## Cupriavidus metallidurans cfa Cyclopropane-fatty-acyl-phospholipid synthase

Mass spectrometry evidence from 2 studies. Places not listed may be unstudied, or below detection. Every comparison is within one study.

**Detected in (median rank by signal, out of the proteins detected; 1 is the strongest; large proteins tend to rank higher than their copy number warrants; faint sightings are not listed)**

cultured cells | #600 of 1900 (2 studies, 500 to 700)

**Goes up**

copper (5 days) vs untreated — Cupriavidus metallidurans CH34 cells in mineral water — 3.9-fold (n=3)
copper ions (2 days) vs untreated — Cupriavidus metallidurans CH34 cells in mineral water — 6.8-fold (n=3)
copper ions (3 days) vs untreated — Cupriavidus metallidurans CH34 cells in mineral water — 8.2-fold (n=3)
copper ions (4 days) vs untreated — Cupriavidus metallidurans CH34 cells in mineral water — 6.7-fold (n=3)